Mus musculus Pip4p1, Type 1 phosphatidylinositol 4,5-bisphosphate 4-phosphatase

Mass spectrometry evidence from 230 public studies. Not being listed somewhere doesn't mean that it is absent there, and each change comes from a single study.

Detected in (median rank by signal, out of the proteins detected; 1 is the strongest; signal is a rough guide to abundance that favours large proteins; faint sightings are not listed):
- pancreatic cancer cells: #650 of 7100 (1 study)
- liver-recruited macrophages: #830 of 4600 (1 study)
- primary neurons: #1300 of 9200 (1 study)
- mini-oocytes: #1500 of 6000 (1 study)
- splenic red pulp macrophages: #1600 of 6400 (1 study)
- microglia: #1700 of 6300 (7 studies, 1200 to 4400)
- C2C12 cells: #1900 of 7200 (1 study)
- pulmonary artery smooth muscle cells: #1100 of 2200 (1 study)
- dentate gyrus: #1700 of 4700 (1 study)
- cortical neurons: #1900 of 6000 (5 studies, 1000 to 4400)
- ML-1 cells: #2100 of 7000 (1 study)
- lymph node fibroblastic reticular cells: #1400 of 2800 (1 study)
- full-grown oocytes: #1700 of 3800 (2 studies, 1300 to 2100)
- spinal cord macrophages: #2500 of 8400 (1 study)
- Hoxb8-derived macrophages: #1800 of 4300 (1 study)
- cultured microglia: #2300 of 7000 (1 study)
- glomerulus: #2200 of 6300 (3 studies, 1600 to 3300)
- Neuro-2a cells: #2400 of 7200 (2 studies, 1300 to 3500)
- dorsal root ganglion: #2500 of 7900 (3 studies, 2100 to 2700)
- bone marrow-derived macrophages: #2200 of 6200 (8 studies, middle half 2000 to 3600)
- C2C12 myotubes: #2000 of 4700 (2 studies, 1500 to 2400)
- GT1-7 cells: #1800 of 3700 (1 study)
- peritoneal macrophages: #2400 of 6800 (1 study)
- TtT/GF cells: #1300 of 2000 (1 study)
- 3T3-L1 adipocytes: #1400 of 2200 (1 study)
- corpus callosum: #2000 of 4500 (1 study)
- podocytes: #2600 of 7400 (1 study)
- brain endothelial cells: #2400 of 6400 (2 studies, 2400 to 2500)
- peritoneal mast cells: #2100 of 4700 (1 study)
- macrophages: #2300 of 5500 (2 studies, 2100 to 2500)
- late 1-cell embryo: #2300 of 5200 (2 studies, 1900 to 2700)
- liver sinusoidal endothelial cells: #2600 of 6500 (1 study)
- late 2-cell embryo: #2400 of 5200 (2 studies, 2200 to 2600)
- olfactory bulb: #2400 of 5200 (2 studies, 2100 to 2600)
- neural progenitor cells: #2600 of 6300 (1 study)
- pancreatic cancer organoids: #2400 of 5100 (1 study)
- oocytes and preimplantation embryos: #1700 of 2600 (1 study)
- cortex: #2800 of 6700 (1 study)
- adipose tissue: #2700 of 6500 (1 study)
- oocytes: #2300 of 4700 (2 studies, 1500 to 3200)
- intestinal epithelial cells: #2900 of 7300 (1 study)
- marginal zone B cells: #2400 of 4900 (1 study)
- splenic marginal zone B cells: #2400 of 4900 (1 study)
- kidney glomerulus: #3300 of 8800 (1 study)
- brown adipose tissue: #3000 of 7000 (2 studies, 2600 to 3400)
- hippocampal neurons: #3100 of 7300 (2 studies, 3000 to 3200)
- blood myeloid cells: #2800 of 6000 (1 study)
- RAW264.7 cells: #2600 of 5300 (3 studies, 2200 to 3300)
- cerebellum: #3000 of 6600 (3 studies, 2600 to 4100)
- gonadal white adipocytes: #3200 of 7600 (1 study)
- spleen: #3300 of 8200 (6 studies, 1500 to 5800)
- bone marrow monocytes: #2400 of 4100 (1 study)
- striatum: #3100 of 7200 (4 studies, 2500 to 5000)
- kidney: #3100 of 6600 (6 studies, 870 to 4400)
- Hepa 1-6 cells: #3400 of 7800 (1 study)
- pancreatic islets: #3600 of 8400 (3 studies, 1900 to 3800)
- hypothalamus: #3300 of 7100 (3 studies, 3100 to 4300)
- cerebral cortex: #3300 of 6900 (6 studies, 2300 to 5900)
- alveolar macrophages: #2500 of 4000 (1 study)
- hippocampus: #3100 of 6000 (15 studies, middle half 2700 to 3500)
- subcutaneous adipose tissue: #3700 of 8700 (1 study)
- brain: #3200 of 6300 (14 studies, middle half 2600 to 3700)
- visceral adipose tissue: #3800 of 8700 (1 study)
- cardiomyocytes: #3000 of 5500 (1 study)
- IMG microglial cells: #3600 of 7700 (2 studies, 3000 to 4200)
- embryonic stem cells: #3300 of 6400 (10 studies, middle half 3100 to 4000)
- calvarial osteoblasts: #2900 of 4800 (1 study)
- subcutaneous white adipose tissue: #3400 of 6900 (2 studies, 2700 to 4100)
- embryonic fibroblasts: #3400 of 6800 (12 studies, middle half 2900 to 4000)
- BV-2 cells: #3800 of 8100 (1 study)
- sciatic nerve: #3600 of 7000 (3 studies, 3100 to 3800)
- peritoneal exudate cells: #3000 of 4700 (1 study)
- retina: #3200 of 5400 (6 studies, 2000 to 3900)
- B cells: #3600 of 6800 (2 studies, 3200 to 4000)
- thalamus: #4100 of 8800 (1 study)
- MII oocytes: #3200 of 5200 (2 studies, 2800 to 3500)
- spermatogonia: #3400 of 5900 (2 studies, 2100 to 4700)
- CD4+ T cells: #3800 of 7400 (3 studies, 3600 to 4700)
- CD8 T cells: #3600 of 6500 (2 studies, 2700 to 4500)
- testis: #3900 of 7800 (4 studies, 3400 to 4600)
- tenocytes: #3500 of 6200 (1 study)
- cultured hippocampal neurons: #3000 of 4400 (1 study)
- preosteoclasts: #3400 of 5600 (1 study)
- glomeruli: #4500 of 9700 (1 study)
- sperm: #3100 of 4700 (2 studies, 2900 to 3400)
- heart: #3300 of 5200 (4 studies, 2300 to 4400)
- spleen B cells: #3500 of 5900 (2 studies, 3400 to 3700)
- mast cells: #3700 of 6600 (1 study)
- kidney tubules: #3700 of 6600 (1 study)
- femur: #3700 of 6200 (1 study)
- lung: #4200 of 7900 (7 studies, 1900 to 6600)
- stomach: #4200 of 8000 (2 studies, 4000 to 4400)
- round spermatids: #4000 of 7000 (1 study)
- AML cells: #3600 of 5600 (1 study)
- small intestine: #4000 of 6900 (1 study)
- liver: #4000 of 6800 (17 studies, middle half 3600 to 4300)
- ovary: #4400 of 7900 (1 study)
- prefrontal cortex: #3900 of 6200 (3 studies, 3000 to 4100)
- MEF cells: #3500 of 5100 (1 study)
- Th2 cells: #4300 of 7200 (1 study)
- LLC cells: #3700 of 5500 (1 study)
- J774A.1 cells: #3900 of 5900 (1 study)
- lung fibroblasts: #4300 of 7100 (1 study)
- epididymal white adipose tissue: #4000 of 6200 (3 studies, 2200 to 4200)
- MIN6 cells: #4700 of 8300 (1 study)
- jejunum: #4500 of 7600 (2 studies, 3100 to 5900)
- colon epithelium (Mus musculus with Citrobacter rodentium): #4100 of 6300 (1 study)
- pancreas: #4500 of 7400 (2 studies, 3600 to 5400)
- immortalized bone marrow-derived macrophages: #4200 of 6300 (1 study)
- skeletal muscle: #4600 of 7500 (2 studies, 4500 to 4600)
- colon epithelial cells: #4500 of 7300 (2 studies, 3800 to 5200)
- E0771 cells: #4100 of 6000 (1 study)
- thoracic aorta: #4800 of 7900 (1 study)
- B16-F10 cells: #4600 of 7400 (1 study)
- spermatocytes: #4500 of 7000 (1 study)
- intestine: #4800 of 7800 (2 studies, 4500 to 5000)
- colon: #4900 of 8200 (4 studies, 1700 to 5200)
- MutuDC cells: #4400 of 6400 (1 study)
- hepatoma cells: #5700 of 8600 (1 study)

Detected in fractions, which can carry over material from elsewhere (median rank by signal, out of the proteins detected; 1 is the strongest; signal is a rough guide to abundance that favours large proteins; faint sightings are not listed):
- RAW264.7 cells, phagosomes: #460 of 2800 (1 study)
- MC3T3-E1 cells, matrix vesicles: #390 of 1600 (1 study)
- E0771 LM2 cells, plasma membrane: #720 of 3300 (1 study)
- bone marrow-derived dendritic cells, phagosomes: #600 of 2300 (1 study)
- bone marrow, membranes: #1200 of 8500 (1 study)
- GT1-7 cells, light organelle pellet: #890 of 3500 (1 study)
- C2C12 cells, nucleus: #1500 of 5800 (1 study)
- hippocampus, synaptosomes: #2100 of 8100 (1 study)
- cerebral cortex, synaptosomes: #2400 of 8100 (1 study)

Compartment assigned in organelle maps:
- lysosome: E14TG2a cells

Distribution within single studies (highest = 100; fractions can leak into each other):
- late 2-cell embryo 100, late 1-cell embryo 90, morula 83, 4-cell embryo 77, down to blastocyst 36
- microglia 100, cultured microglia 87, BV-2 cells 27
- dorsal root ganglion 100, dorsal spinal cord 63, sciatic nerve 52, paw skin 33

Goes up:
- membrane fraction of bone marrow cells from INR leukemic mice co-cultured with bone marrow endothelial cells | Compound 27 Elovl1 inhibitor (7 days) vs vehicle | 1.6x (n=3)
- mouse Hepa1-6 hepatoma cells | 6-AN/Cys@ZIF-8 (24 h) vs untreated | 1.6x (n=4)
- kidney of adult mice | unilateral ureteral obstruction vs sham operation | 3.2x (n=5)
- quiescent primary lung fibroblasts from mice, grown to confluence in culture | 450 mOsm/l medium vs 350 mOsm/l control, both at 37 °C | 1.9x (n=2)
- matrix vesicles isolated from extracellular matrix of MC3T3-E1 mouse osteoblast cultures | day 21 vs day 7 of osteogenic differentiation | 1.4x (n=3)
- pancreatic islets of female mice | beta-cell Vps41 knockout vs floxed control | 2.5x (n=3)
- back skin of adult mice | zileuton vs vehicle gel, both with imiquimod | 1.5x (n=6)
- sorted male germ cells from mouse testis | zygotene vs leptotene spermatocytes | 2.2x (n=3)
- spleen of C57BL/6J mice | 4 weeks vs 1 week of age | 1.8x (n=10)

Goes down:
- B cells purified from lymph nodes of adult C57BL/6 mice | anti-IgM (40 h) vs naive | 2.6x (n=3)
- B cells purified from lymph nodes of adult C57BL/6 mice | anti-IgM + anti-CD40 (40 h) vs naive | 3x (n=3)
- B cells purified from lymph nodes of adult C57BL/6 mice | anti-IgM + anti-CD40 + IL-4 (40 h) vs naive | 2.5x (n=3)
- B cells purified from lymph nodes of adult C57BL/6 mice | anti-IgM + IL-4 (40 h) vs naive | 2.2x (n=3)
- liver of mice | high-fat diet vs normal chow diet | 1.9x (n=8)
- primary hepatocytes isolated from liver of adult male C57BL/6NTac mice and 2D-cultured vs liver of adult male C57BL/6NTac mice | 24 h 2D culture of primary hepatocytes vs whole liver | 2.5x (n=8)

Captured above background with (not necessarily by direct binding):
- affinity pull-downs from cultured mouse cells | TUBA4A pull-down vs GFP alone | quantified only in TUBA4A bait (n=8)
- anti-HA pull-downs from immortalized mouse embryonic fibroblasts | LysoTag lysosome IP vs mock IP, wild-type VPS35 | 34x (n=6)
- anti-HA pull-downs from immortalized mouse embryonic fibroblasts | LysoTag lysosome IP vs mock IP, VPS35 D620N | 43x (n=6)
- anti-HA pull-downs from homozygous VPS35 D620N knock-in mouse embryonic fibroblasts | LysoTag lysosome IP vs mock IP | 15x (n=6)
- lysosome immunoprecipitates from liver of adult mice | LysoTag (L+) lysosome IP vs control (L-) IP | 60x (n=3)
- anti-HA lysosome immunoprecipitates from mouse Neuro-2a neuroblastoma cells | TMEM192-3xHA anti-HA LysoIP vs untagged background, cells without human APOE | 42x (n=3)
- anti-HA lysosome immunoprecipitates from mouse Neuro-2a neuroblastoma cells | TMEM192-3xHA anti-HA LysoIP vs untagged background, cells expressing human APOE3 | 23x (n=3)
- anti-HA lysosome immunoprecipitates from mouse Neuro-2a neuroblastoma cells | TMEM192-3xHA anti-HA LysoIP vs untagged background, cells expressing human APOE4 | 26x (n=3)

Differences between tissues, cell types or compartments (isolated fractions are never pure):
- extracellular vesicles from mouse 4T1 breast cancer cells | MoVes vs large EVs | 1.6x higher (n=3)
- Mus musculus | isolated brain endothelial cells vs full brain tissue | 2x higher (n=4)
- Mus musculus | sorted mast cells vs total peritoneal exudate cells | 3.1x higher (n=6)

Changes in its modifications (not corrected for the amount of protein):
- S169 phosphorylation (Q3TWL2): 3T3-L1 adipocytes differentiated in culture from fibroblasts | BCNU and auranofin (2 h) vs untreated, both stimulated with insulin | 2.3x higher (n=4)
- S169 phosphorylation (Q3TWL2): 3T3-L1 adipocytes differentiated in culture from fibroblasts | insulin stimulation vs no insulin, both untreated | quantified only in control insulin (n=4)
- S169 phosphorylation (Q3TWL2): mouse 3T3-L1 adipocytes differentiated in culture | insulin (100 nM, 10 min) vs no insulin, in control cells | 5.4x higher (n=6)
- S169 phosphorylation (Q3TWL2): mouse 3T3-L1 adipocytes differentiated in culture | insulin (100 nM, 10 min) vs no insulin, in dexamethasone-treated cells | 3.4x higher (n=4)
- S169 phosphorylation (Q3TWL2): mouse 3T3-L1 adipocytes differentiated in culture | insulin (100 nM, 10 min) vs no insulin, in MPQ-treated cells | 6.4x higher (n=4)
- S169 phosphorylation (Q3TWL2): mouse 3T3-L1 adipocytes differentiated in culture | chronic insulin vs untreated, both insulin-stimulated | 5.4x lower (n=4); this study has 3 more such comparisons
- S169 phosphorylation (Q3TWL2): ULK1/ULK2 double knockout mouse embryonic fibroblasts | HBSS starvation (1 h) vs fed DMEM, in ULK1-re-expressing cells | 6.1x lower (n=5)